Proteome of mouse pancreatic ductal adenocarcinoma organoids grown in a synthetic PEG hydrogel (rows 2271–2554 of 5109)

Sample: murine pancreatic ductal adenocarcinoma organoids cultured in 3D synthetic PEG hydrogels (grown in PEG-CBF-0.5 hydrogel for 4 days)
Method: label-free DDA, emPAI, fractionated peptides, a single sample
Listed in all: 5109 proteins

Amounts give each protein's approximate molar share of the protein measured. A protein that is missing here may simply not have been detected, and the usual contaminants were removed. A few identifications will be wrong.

| rank | gene | accession | name | abundance (ppm) |
| --- | --- | --- | --- | --- |
| 2271 | Thumpd1 | Q99J36 | THUMP domain-containing protein 1 | 16 |
| 2272 | Pcyox1l | Q8C7K6 | Prenylcysteine oxidase 1-like | 16 |
| 2273 | Agpat4 | Q8K4X7 | 1-acyl-sn-glycerol-3-phosphate acyltransferase delta | 16 |
| 2274 | Actr1b | Q8R5C5 | Beta-centractin | 16 |
| 2275 | Nob1 | Q8BW10 | RNA-binding protein NOB1 | 16 |
| 2276 | Bphl | Q8R164 | Serine hydrolase BPHL | 16 |
| 2277 | Isg20l2 | Q3U1G5 | Interferon-stimulated 20 kDa exonuclease-like 2 | 16 |
| 2278 | Ndc80 | Q9D0F1 | Kinetochore protein NDC80 homolog | 16 |
| 2279 | Ctbp1 | O88712 | C-terminal-binding protein 1 | 16 |
| 2280 | Crnkl1 | P63154 | Crooked neck-like protein 1 | 16 |
| 2281 | Wdr3 | Q8BHB4 | WD repeat-containing protein 3 | 16 |
| 2282 | Acss2 | Q9QXG4 | Acetyl-coenzyme A synthetase, cytoplasmic | 16 |
| 2283 | Akap8 | Q9DBR0 | A-kinase anchor protein 8 | 16 |
| 2284 | Gk | Q64516 | Glycerol kinase | 16 |
| 2285 | Add3 | Q9QYB5 | Gamma-adducin | 16 |
| 2286 | Abcd3 | P55096 | ATP-binding cassette sub-family D member 3 | 16 |
| 2287 | Prkcd | P28867 | Protein kinase C delta type | 16 |
| 2288 | Wdr43 | Q6ZQL4 | WD repeat-containing protein 43 | 16 |
| 2289 | Dnm1l | Q8K1M6 | Dynamin-1-like protein | 15 |
| 2290 | Emc4 | Q9CZX9 | ER membrane protein complex subunit 4 | 15 |
| 2291 | Ndufb9 | Q9CQJ8 | NADH dehydrogenase [ubiquinone] 1 beta subcomplex subunit 9 | 15 |
| 2292 | Ndufc2 | Q9CQ54 | NADH dehydrogenase [ubiquinone] 1 subunit C2 | 15 |
| 2293 | Ccdc43 | Q9CR29 | Coiled-coil domain-containing protein 43 | 15 |
| 2294 | Gemin6 | Q9CX53 | Gem-associated protein 6 | 15 |
| 2295 | Fam136a | Q9CR98 | Protein FAM136A | 15 |
| 2296 | Cldn4 | O35054 | Claudin-4 | 15 |
| 2297 | Arl2 | Q9D0J4 | ADP-ribosylation factor-like protein 2 | 15 |
| 2298 | Nudt3 | Q9JI46 | Diphosphoinositol polyphosphate phosphohydrolase 1 | 15 |
| 2299 | Mrpl53 | Q9D1H8 | Large ribosomal subunit protein mL53 | 15 |
| 2300 | Ndufb11 | O09111 | NADH dehydrogenase [ubiquinone] 1 beta subcomplex subunit 11, mitochondrial | 15 |
| 2301 | Selenos | Q9BCZ4 | Selenoprotein S | 15 |
| 2302 | Rflnb | Q5SVD0 | Refilin-B | 15 |
| 2303 | Wdr70 | Q3TWF6 | WD repeat-containing protein 70 | 15 |
| 2304 | Racgap1 | Q9WVM1 | Rac GTPase-activating protein 1 | 15 |
| 2305 | Nln | Q91YP2 | Neurolysin, mitochondrial | 15 |
| 2306 | Nfyc | P70353 | Nuclear transcription factor Y subunit gamma | 15 |
| 2307 | Dnajc19 | Q9CQV7 | Mitochondrial import inner membrane translocase subunit TIM14 | 15 |
| 2308 | Pglyrp1 | O88593 | Peptidoglycan recognition protein 1 | 15 |
| 2309 | Dtd1 | Q9DD18 | D-aminoacyl-tRNA deacylase 1 | 15 |
| 2310 | Wbp2 | P97765 | WW domain-binding protein 2 | 15 |
| 2311 | Exosc7 | Q9D0M0 | Exosome complex exonuclease RRP42 | 15 |
| 2312 | Trnt1 | Q8K1J6 | CCA tRNA nucleotidyltransferase 1, mitochondrial | 15 |
| 2313 | Pof1b | Q8K4L4 | Protein POF1B | 15 |
| 2314 | Bin1 | O08539 | Myc box-dependent-interacting protein 1 | 15 |
| 2315 | Sec61a2 | Q9JLR1 | Protein transport protein Sec61 subunit alpha isoform 2 | 15 |
| 2316 | Fam114a2 | Q8VE88 | Protein FAM114A2 | 15 |
| 2317 | Hadh | Q61425 | Hydroxyacyl-coenzyme A dehydrogenase, mitochondrial | 15 |
| 2318 | Tmem176b | Q9R1Q6 | Transmembrane protein 176B | 15 |
| 2319 | Rnf126 | Q91YL2 | E3 ubiquitin-protein ligase RNF126 | 15 |
| 2320 | Asf1a | Q9CQE6 | Histone chaperone ASF1A | 15 |
| 2321 | Fkbp11 | Q9D1M7 | Peptidyl-prolyl cis-trans isomerase FKBP11 | 15 |
| 2322 | Stk4 | Q9JI11 | Serine/threonine-protein kinase 4 | 15 |
| 2323 | Vps4a | Q8VEJ9 | Vacuolar protein sorting-associated protein 4A | 15 |
| 2324 | Ppp2r5c | Q60996 | Serine/threonine-protein phosphatase 2A 56 kDa regulatory subunit gamma isoform | 15 |
| 2325 | Memo1 | Q91VH6 | Protein MEMO1 | 15 |
| 2326 | Sec62 | Q8BU14 | Translocation protein SEC62 | 15 |
| 2327 | Alg5 | Q9DB25 | Dolichyl-phosphate beta-glucosyltransferase | 15 |
| 2328 | Aplp2 | Q06335 | Amyloid beta precursor like protein 2 | 15 |
| 2329 | Polr1e | Q8K202 | DNA-directed RNA polymerase I subunit RPA49 | 15 |
| 2330 | Atl3 | Q91YH5 | Atlastin-3 | 15 |
| 2331 | Camk2g | Q923T9 | Calcium/calmodulin-dependent protein kinase type II subunit gamma | 15 |
| 2332 | Ndufs3 | Q9DCT2 | NADH dehydrogenase [ubiquinone] iron-sulfur protein 3, mitochondrial | 15 |
| 2333 | Mrpl46 | Q9EQI8 | Large ribosomal subunit protein mL46 | 15 |
| 2334 | Snrnp40 | Q6PE01 | U5 small nuclear ribonucleoprotein 40 kDa protein | 15 |
| 2335 | Isy1 | Q69ZQ2 | Pre-mRNA-splicing factor ISY1 homolog | 15 |
| 2336 | Rbm10 | Q99KG3 | RNA-binding protein 10 | 15 |
| 2337 | Ube3a | O08759 | Ubiquitin-protein ligase E3A | 15 |
| 2338 | Mrpl4 | Q9DCU6 | Large ribosomal subunit protein uL4m | 15 |
| 2339 | Slc7a5 | Q9Z127 | Large neutral amino acids transporter small subunit 1 | 15 |
| 2340 | Cdk5 | P49615 | Cyclin-dependent kinase 5 | 15 |
| 2341 | Zc3h11a | Q6NZF1 | Zinc finger CCCH domain-containing protein 11A | 15 |
| 2342 | Copg2 | Q9QXK3 | Coatomer subunit gamma-2 | 15 |
| 2343 | Fam98b | Q80VD1 | Protein FAM98B | 15 |
| 2344 | Shc1 | P98083 | SHC-transforming protein 1 | 15 |
| 2345 | Polr2h | Q923G2 | DNA-directed RNA polymerases I, II, and III subunit RPABC3 | 15 |
| 2346 | Bub1b | Q9Z1S0 | Mitotic checkpoint serine/threonine-protein kinase BUB1 beta | 15 |
| 2347 | Xab2 | Q9DCD2 | Pre-mRNA-splicing factor SYF1 | 15 |
| 2348 | Strbp | Q91WM1 | Spermatid perinuclear RNA-binding protein | 15 |
| 2349 | Bcas1 | Q80YN3 | Breast carcinoma-amplified sequence 1 homolog | 15 |
| 2350 | Wrnip1 | Q91XU0 | ATPase WRNIP1 | 15 |
| 2351 | Galnt2 | Q6PB93 | Polypeptide N-acetylgalactosaminyltransferase 2 | 15 |
| 2352 | Tbc1d15 | Q9CXF4 | TBC1 domain family member 15 | 15 |
| 2353 | Scfd1 | Q8BRF7 | Sec1 family domain-containing protein 1 | 15 |
| 2354 | Cdc23 | Q8BGZ4 | Cell division cycle protein 23 homolog | 15 |
| 2355 | Unc45a | Q99KD5 | Protein unc-45 homolog A | 15 |
| 2356 | Plekhs1 | Q8BW88 | Pleckstrin homology domain-containing family S member 1 | 15 |
| 2357 | Ckmt1 | P30275 | Creatine kinase U-type, mitochondrial | 15 |
| 2358 | Acad8 | Q9D7B6 | Isobutyryl-CoA dehydrogenase, mitochondrial | 15 |
| 2359 | Aaas | P58742 | Aladin | 15 |
| 2360 | Clic6 | Q8BHB9 | Chloride intracellular channel protein 6 | 15 |
| 2361 | Dnaja3 | Q99M87 | DnaJ homolog subfamily A member 3, mitochondrial | 15 |
| 2362 | Ctnnbl1 | Q9CWL8 | Beta-catenin-like protein 1 | 15 |
| 2363 | Bag5 | Q8CI32 | BAG family molecular chaperone regulator 5 | 15 |
| 2364 | Hibch | Q8QZS1 | 3-hydroxyisobutyryl-CoA hydrolase, mitochondrial | 15 |
| 2365 | Aldh3a1 | P47739 | Aldehyde dehydrogenase, dimeric NADP-preferring | 15 |
| 2366 | Stk39 | Q9Z1W9 | STE20/SPS1-related proline-alanine-rich protein kinase | 15 |
| 2367 | Plod3 | Q9R0E1 | Multifunctional procollagen lysine hydroxylase and glycosyltransferase LH3 | 15 |
| 2368 | Ppwd1 | Q8CEC6 | Peptidylprolyl isomerase domain and WD repeat-containing protein 1 | 15 |
| 2369 | Acox2 | Q9QXD1 | Peroxisomal acyl-coenzyme A oxidase 2 | 15 |
| 2370 | Clpx | Q9JHS4 | ATP-dependent clpX-like chaperone, mitochondrial | 15 |
| 2371 | Fn1 | P11276 | Fibronectin | 15 |
| 2372 | Sco2 | Q8VCL2 | Protein SCO2 homolog, mitochondrial | 15 |
| 2373 | Pip4p1 | Q3TWL2 | Type 1 phosphatidylinositol 4,5-bisphosphate 4-phosphatase | 15 |
| 2374 | Nup85 | Q8R480 | Nuclear pore complex protein Nup85 | 15 |
| 2375 | Galnt3 | P70419 | Polypeptide N-acetylgalactosaminyltransferase 3 | 15 |
| 2376 | Pip4p2 | Q9CZX7 | Type 2 phosphatidylinositol 4,5-bisphosphate 4-phosphatase | 15 |
| 2377 | Impa2 | Q91UZ5 | Inositol monophosphatase 2 | 15 |
| 2378 | Emc2 | Q9CRD2 | ER membrane protein complex subunit 2 | 15 |
| 2379 | Brd3 | Q8K2F0 | Bromodomain-containing protein 3 | 15 |
| 2380 | Scd2 | P13011 | Stearoyl-CoA desaturase 2 | 15 |
| 2381 | Chtop | Q9CY57 | Chromatin target of PRMT1 protein | 15 |
| 2382 | Slc2a1 | P17809 | Solute carrier family 2, facilitated glucose transporter member 1 | 15 |
| 2383 | Rpp30 | O88796 | Ribonuclease P protein subunit p30 | 15 |
| 2384 | Mmtag2 | Q99LX5 | Multiple myeloma tumor-associated protein 2 homolog | 15 |
| 2385 | Lrrc57 | Q9D1G5 | Leucine-rich repeat-containing protein 57 | 15 |
| 2386 | Rbm7 | Q9CQT2 | RNA-binding protein 7 | 15 |
| 2387 | Q3TQI7 | Q3TQI7 | Splicing factor C9orf78 homolog | 15 |
| 2388 | Ciapin1 | Q8WTY4 | Anamorsin | 15 |
| 2389 | Utp6 | Q8VCY6 | U3 small nucleolar RNA-associated protein 6 homolog | 15 |
| 2390 | Surf6 | P70279 | Surfeit locus protein 6 | 15 |
| 2391 | Ipo11 | Q8K2V6 | Importin-11 | 15 |
| 2392 | Erlin1 | Q91X78 | Erlin-1 | 15 |
| 2393 | Smad4 | P97471 | Mothers against decapentaplegic homolog 4 | 15 |
| 2394 | Dpf2 | Q61103 | Zinc finger protein ubi-d4 | 15 |
| 2395 | Bpnt2 | Q80V26 | Golgi-resident adenosine 3',5'-bisphosphate 3'-phosphatase | 15 |
| 2396 | Stk24 | Q99KH8 | Serine/threonine-protein kinase 24 | 15 |
| 2397 | Pafah2 | Q8VDG7 | Platelet-activating factor acetylhydrolase 2, cytoplasmic | 15 |
| 2398 | Hat1 | Q8BY71 | Histone acetyltransferase type B catalytic subunit | 15 |
| 2399 | Cdk9 | Q99J95 | Cyclin-dependent kinase 9 | 15 |
| 2400 | Lrrfip2 | Q91WK0 | Leucine-rich repeat flightless-interacting protein 2 | 15 |
| 2401 | Rbm4 | Q8C7Q4 | RNA-binding protein 4 | 15 |
| 2402 | Galk2 | Q68FH4 | N-acetylgalactosamine kinase | 15 |
| 2403 | Fbxo22 | Q78JE5 | F-box only protein 22 | 15 |
| 2404 | Smarcc2 | Q6PDG5 | SWI/SNF complex subunit SMARCC2 | 15 |
| 2405 | Naa16 | Q9DBB4 | N-alpha-acetyltransferase 16, NatA auxiliary subunit | 15 |
| 2406 | Pole2 | O54956 | DNA polymerase epsilon subunit 2 | 15 |
| 2407 | Faf1 | P54731 | FAS-associated factor 1 | 15 |
| 2408 | Pfas | Q5SUR0 | Phosphoribosylformylglycinamidine synthase | 15 |
| 2409 | Aldh5a1 | Q8BWF0 | Succinate-semialdehyde dehydrogenase, mitochondrial | 15 |
| 2410 | Trmt5 | Q9D0C4 | tRNA (guanine(37)-N(1))-methyltransferase | 15 |
| 2411 | Shcbp1 | Q9Z179 | SHC SH2 domain-binding protein 1 | 15 |
| 2412 | Loxl2 | P58022 | Lysyl oxidase homolog 2 | 15 |
| 2413 | Nol10 | Q5RJG1 | Nucleolar protein 10 | 15 |
| 2414 | Appl2 | Q8K3G9 | DCC-interacting protein 13-beta | 15 |
| 2415 | Kif2c | Q922S8 | Kinesin-like protein KIF2C | 15 |
| 2416 | Kifc1 | Q9QWT9 | Kinesin-like protein KIFC1 | 15 |
| 2417 | Cpsf2 | O35218 | Cleavage and polyadenylation specificity factor subunit 2 | 15 |
| 2418 | Iars2 | Q8BIJ6 | Isoleucine--tRNA ligase, mitochondrial | 15 |
| 2419 | Mrpl19 | Q9D338 | Large ribosomal subunit protein bL19m | 14 |
| 2420 | Trappc5 | Q9CQA1 | Trafficking protein particle complex subunit 5 | 14 |
| 2421 | Bcat2 | O35855 | Branched-chain-amino-acid aminotransferase, mitochondrial | 14 |
| 2422 | Tatdn1 | Q6P8M1 | Deoxyribonuclease TATDN1 | 14 |
| 2423 | Crlf3 | Q9Z2L7 | Cytokine receptor-like factor 3 | 14 |
| 2424 | Ugt1a6 | Q64435 | UDP-glucuronosyltransferase 1A6 | 14 |
| 2425 | Rdh10 | Q8VCH7 | Retinol dehydrogenase 10 | 14 |
| 2426 | Dcps | Q9DAR7 | m7GpppX diphosphatase | 14 |
| 2427 | Scyl1 | Q9EQC5 | N-terminal kinase-like protein | 14 |
| 2428 | Tpd52l1 | O54818 | Tumor protein D53 | 14 |
| 2429 | Sh3glb1 | Q9JK48 | Endophilin-B1 | 14 |
| 2430 | Fah | P35505 | Fumarylacetoacetase | 14 |
| 2431 | Eif2b2 | Q99LD9 | Translation initiation factor eIF2B subunit beta | 14 |
| 2432 | Mtmr7 | Q9Z2C9 | Phosphatidylinositol-3-phosphate phosphatase MTMR7 | 14 |
| 2433 | Nanp | Q9CPT3 | N-acylneuraminate-9-phosphatase | 14 |
| 2434 | Hmbs | P22907 | Porphobilinogen deaminase | 14 |
| 2435 | Arhgap18 | Q8K0Q5 | Rho GTPase-activating protein 18 | 14 |
| 2436 | Kdm1a | Q6ZQ88 | Lysine-specific histone demethylase 1A | 14 |
| 2437 | Mrps18b | Q99N84 | Small ribosomal subunit protein mS40 | 14 |
| 2438 | Lsm8 | Q6ZWM4 | U6 snRNA-associated Sm-like protein LSm8 | 14 |
| 2439 | Srek1 | Q8BZX4 | Splicing regulatory glutamine/lysine-rich protein 1 | 14 |
| 2440 | Nploc4 | P60670 | Nuclear protein localization protein 4 homolog | 14 |
| 2441 | Card19 | Q9D1I2 | Caspase recruitment domain-containing protein 19 | 14 |
| 2442 | Ndufs5 | Q99LY9 | NADH dehydrogenase [ubiquinone] iron-sulfur protein 5 | 14 |
| 2443 | Cert1 | Q9EQG9 | Ceramide transfer protein | 14 |
| 2444 | Vps28 | Q9D1C8 | Vacuolar protein sorting-associated protein 28 homolog | 14 |
| 2445 | Ap1g2 | O88512 | AP-1 complex subunit gamma-like 2 | 14 |
| 2446 | Ermp1 | Q3UVK0 | Endoplasmic reticulum metallopeptidase 1 | 14 |
| 2447 | Ctcf | Q61164 | Transcriptional repressor CTCF | 14 |
| 2448 | Gnl3l | Q6PGG6 | Guanine nucleotide-binding protein-like 3-like protein | 14 |
| 2449 | Cpped1 | Q8BFS6 | Serine/threonine-protein phosphatase CPPED1 | 14 |
| 2450 | Vcpkmt | Q8C436 | Protein N-lysine methyltransferase METTL21D | 14 |
| 2451 | Epdr1 | Q99M71 | Mammalian ependymin-related protein 1 | 14 |
| 2452 | Abhd12 | Q99LR1 | Lysophosphatidylserine lipase ABHD12 | 14 |
| 2453 | Junb | P09450 | Transcription factor JunB | 14 |
| 2454 | Slc7a6os | Q7TPE5 | Probable RNA polymerase II nuclear localization protein SLC7A6OS | 14 |
| 2455 | Ndufs7 | Q9DC70 | NADH dehydrogenase [ubiquinone] iron-sulfur protein 7, mitochondrial | 14 |
| 2456 | Rexo2 | Q9D8S4 | Oligoribonuclease, mitochondrial | 14 |
| 2457 | Gstt1 | Q64471 | Glutathione S-transferase theta-1 | 14 |
| 2458 | Cd47 | Q61735 | Leukocyte surface antigen CD47 | 14 |
| 2459 | Mtmr9 | Q9Z2D0 | Myotubularin-related protein 9 | 14 |
| 2460 | As3mt | Q91WU5 | Arsenite methyltransferase | 14 |
| 2461 | Rab31 | Q921E2 | Ras-related protein Rab-31 | 14 |
| 2462 | Fam241a | Q9CZL2 | Uncharacterized protein FAM241A | 14 |
| 2463 | Mgst3 | Q9CPU4 | Glutathione S-transferase 3, mitochondrial | 14 |
| 2464 | Mmgt1 | Q8K273 | ER membrane protein complex subunit 5 | 14 |
| 2465 | Mien1 | Q9CQ86 | Migration and invasion enhancer 1 | 14 |
| 2466 | Icam1 | P13597 | Intercellular adhesion molecule 1 | 14 |
| 2467 | Sdhd | Q9CXV1 | Succinate dehydrogenase [ubiquinone] cytochrome b small subunit, mitochondrial | 14 |
| 2468 | Pdrg1 | P59048 | p53 and DNA damage-regulated protein 1 | 14 |
| 2469 | Uqcrh | P99028 | Cytochrome b-c1 complex subunit 6, mitochondrial | 14 |
| 2470 | Erh | P84089 | Enhancer of rudimentary homolog | 14 |
| 2471 | H2-K1 | P01901 | H-2 class I histocompatibility antigen, K-B alpha chain | 14 |
| 2472 | Fam177a1 | Q8BR63 | Protein FAM177A1 | 14 |
| 2473 | Unc119b | Q8C4B4 | Protein unc-119 homolog B | 14 |
| 2474 | Nup54 | Q8BTS4 | Nuclear pore complex protein Nup54 | 14 |
| 2475 | Pde12 | Q3TIU4 | 2',5'-phosphodiesterase 12 | 14 |
| 2476 | Nelfa | Q8BG30 | Negative elongation factor A | 14 |
| 2477 | Grpel2 | O88396 | GrpE protein homolog 2, mitochondrial | 14 |
| 2478 | Clip1 | Q922J3 | CAP-Gly domain-containing linker protein 1 | 14 |
| 2479 | Usp9x | P70398 | Ubiquitin carboxyl-terminal hydrolase 9X | 14 |
| 2480 | Cog4 | Q8R1U1 | Conserved oligomeric Golgi complex subunit 4 | 14 |
| 2481 | Atxn2 | O70305 | Ataxin-2 | 14 |
| 2482 | Zc3h14 | Q8BJ05 | Zinc finger CCCH domain-containing protein 14 | 14 |
| 2483 | Hnrnpul1 | Q8VDM6 | Heterogeneous nuclear ribonucleoprotein U-like protein 1 | 14 |
| 2484 | Stt3b | Q3TDQ1 | Dolichyl-diphosphooligosaccharide--protein glycosyltransferase subunit STT3B | 14 |
| 2485 | Klc2 | O88448 | Kinesin light chain 2 | 14 |
| 2486 | Cnot1 | Q6ZQ08 | CCR4-NOT transcription complex subunit 1 | 14 |
| 2487 | Pkn2 | Q8BWW9 | Serine/threonine-protein kinase N2 | 14 |
| 2488 | Sgpl1 | Q8R0X7 | Sphingosine-1-phosphate lyase 1 | 14 |
| 2489 | Pgm3 | Q9CYR6 | Phosphoacetylglucosamine mutase | 14 |
| 2490 | Dnaaf10 | Q8BGF3 | Dynein axonemal assembly factor 10 | 14 |
| 2491 | Aatf | Q9JKX4 | Protein AATF | 14 |
| 2492 | Ddx20 | Q9JJY4 | Probable ATP-dependent RNA helicase DDX20 | 14 |
| 2493 | Mrps30 | Q9D0G0 | Large ribosomal subunit protein mL65 | 14 |
| 2494 | Fxr2 | Q9WVR4 | RNA-binding protein FXR2 | 14 |
| 2495 | Grb2 | Q60631 | Growth factor receptor-bound protein 2 | 14 |
| 2496 | Oga | Q9EQQ9 | Protein O-GlcNAcase | 14 |
| 2497 | Asrgl1 | Q8C0M9 | Isoaspartyl peptidase/L-asparaginase | 14 |
| 2498 | Stx4 | P70452 | Syntaxin-4 | 14 |
| 2499 | Brcc3 | P46737 | Lys-63-specific deubiquitinase BRCC36 | 14 |
| 2500 | Tarbp2 | P97473 | RISC-loading complex subunit TARBP2 | 14 |
| 2501 | Tox4 | Q8BU11 | TOX high mobility group box family member 4 | 14 |
| 2502 | Tiprl | Q8BH58 | TIP41-like protein | 14 |
| 2503 | Epn1 | Q80VP1 | Epsin-1 | 14 |
| 2504 | Zwint | Q9CQU5 | Outer kinetochore KNL1 complex subunit ZWINT | 14 |
| 2505 | Golph3l | Q8R088 | Golgi phosphoprotein 3-like | 14 |
| 2506 | Atp6v0d1 | P51863 | V-type proton ATPase subunit d 1 | 14 |
| 2507 | Tom1l1 | Q923U0 | TOM1-like protein 1 | 14 |
| 2508 | Slc25a22 | Q9D6M3 | Mitochondrial glutamate carrier 1 | 14 |
| 2509 | Nelfb | Q8C4Y3 | Negative elongation factor B | 14 |
| 2510 | Marchf5 | Q3KNM2 | E3 ubiquitin-protein ligase MARCHF5 | 14 |
| 2511 | Dsc2 | P55292 | Desmocollin-2 | 14 |
| 2512 | Ppp4c | P97470 | Serine/threonine-protein phosphatase 4 catalytic subunit | 14 |
| 2513 | Mrpl22 | Q8BU88 | Large ribosomal subunit protein uL22m | 14 |
| 2514 | Parl | Q5XJY4 | Presenilin-associated rhomboid-like protein, mitochondrial | 14 |
| 2515 | Pax9 | P47242 | Paired box protein Pax-9 | 14 |
| 2516 | Sdcbp2 | Q99JZ0 | Syntenin-2 | 14 |
| 2517 | Itgb4 | A2A863 | Integrin beta-4 | 14 |
| 2518 | Zc3hav1 | Q3UPF5 | Zinc finger CCCH-type antiviral protein 1 | 14 |
| 2519 | Mark3 | Q03141 | MAP/microtubule affinity-regulating kinase 3 | 14 |
| 2520 | Nbn | Q9R207 | Nibrin | 14 |
| 2521 | Vac14 | Q80WQ2 | Protein VAC14 homolog | 14 |
| 2522 | Vps53 | Q8CCB4 | Vacuolar protein sorting-associated protein 53 homolog | 14 |
| 2523 | Dbr1 | Q923B1 | Lariat debranching enzyme | 14 |
| 2524 | Slc33a1 | Q99J27 | Acetyl-coenzyme A transporter 1 | 14 |
| 2525 | Abhd16a | Q9Z1Q2 | Phosphatidylserine lipase ABHD16A | 14 |
| 2526 | Aldh16a1 | Q571I9 | Aldehyde dehydrogenase family 16 member A1 | 14 |
| 2527 | Ube4b | Q9ES00 | Ubiquitin conjugation factor E4 B | 14 |
| 2528 | Pla2g4a | P47713 | Cytosolic phospholipase A2 | 14 |
| 2529 | Arhgap27 | A2AB59 | Rho GTPase-activating protein 27 | 14 |
| 2530 | Acsf3 | Q3URE1 | Malonate--CoA ligase ACSF3, mitochondrial | 14 |
| 2531 | Pals2 | Q9JLB0 | Protein PALS2 | 14 |
| 2532 | Pum2 | Q80U58 | Pumilio homolog 2 | 14 |
| 2533 | Sarg | Q8BI29 | Specifically androgen-regulated gene protein | 14 |
| 2534 | Dnttip2 | Q8R2M2 | Deoxynucleotidyltransferase terminal-interacting protein 2 | 14 |
| 2535 | Cul2 | Q9D4H8 | Cullin-2 | 14 |
| 2536 | Mad1l1 | Q9WTX8 | Mitotic spindle assembly checkpoint protein MAD1 | 14 |
| 2537 | Ddx10 | Q80Y44 | Probable ATP-dependent RNA helicase DDX10 | 14 |
| 2538 | Ddx54 | Q8K4L0 | ATP-dependent RNA helicase DDX54 | 14 |
| 2539 | Polr1b | P70700 | DNA-directed RNA polymerase I subunit RPA2 | 14 |
| 2540 | Wdr89 | Q9D0R9 | WD repeat-containing protein 89 | 13 |
| 2541 | Cryl1 | Q99KP3 | Lambda-crystallin homolog | 13 |
| 2542 | Pcbd2 | Q9CZL5 | Pterin-4-alpha-carbinolamine dehydratase 2 | 13 |
| 2543 | Pold2 | O35654 | DNA polymerase delta subunit 2 | 13 |
| 2544 | Ldah | Q8BVA5 | Lipid droplet-associated hydrolase | 13 |
| 2545 | Mrpl45 | Q9D0Q7 | Large ribosomal subunit protein mL45 | 13 |
| 2546 | Hint2 | Q9D0S9 | Adenosine 5'-monophosphoramidase HINT2 | 13 |
| 2547 | Zfand6 | Q9DCH6 | AN1-type zinc finger protein 6 | 13 |
| 2548 | Ahsa2 | Q8N9S3 | Activator of 90 kDa heat shock protein ATPase homolog 2 | 13 |
| 2549 | Fdxr | Q61578 | NADPH:adrenodoxin oxidoreductase, mitochondrial | 13 |
| 2550 | Mrpl44 | Q9CY73 | Large ribosomal subunit protein mL44 | 13 |
| 2551 | Rrp12 | Q6P5B0 | RRP12-like protein | 13 |
| 2552 | Kif3a | P28741 | Kinesin-like protein KIF3A | 13 |
| 2553 | Col1a1 | P11087 | Collagen alpha-1(I) chain | 13 |
| 2554 | Aurkb | O70126 | Aurora kinase B | 13 |